# Merozoite surface protein 2 (MSP2), Plasmodium falciparum

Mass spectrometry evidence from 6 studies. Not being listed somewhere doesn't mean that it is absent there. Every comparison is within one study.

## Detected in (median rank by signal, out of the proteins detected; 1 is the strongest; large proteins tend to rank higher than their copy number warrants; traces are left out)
- gametocytes | rank 930 of 4300 (1 study)
- cultured cells | rank 1400 of 3500 (3 studies, 290 to 1700)
- ookinetes | rank 940 of 1400 (1 study)
- asexual blood stage (Plasmodium falciparum with Homo sapiens) | rank 2000 of 5900 (1 study)

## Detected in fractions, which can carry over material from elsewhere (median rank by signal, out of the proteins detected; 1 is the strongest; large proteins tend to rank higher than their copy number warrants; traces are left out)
- gametocytes, 25-35% sucrose fraction | rank 130 of 1600 (1 study)
- gametocytes, 45-60% sucrose fraction | rank 200 of 1700 (1 study)
- gametocytes, 35-45% sucrose fraction | rank 270 of 1700 (1 study)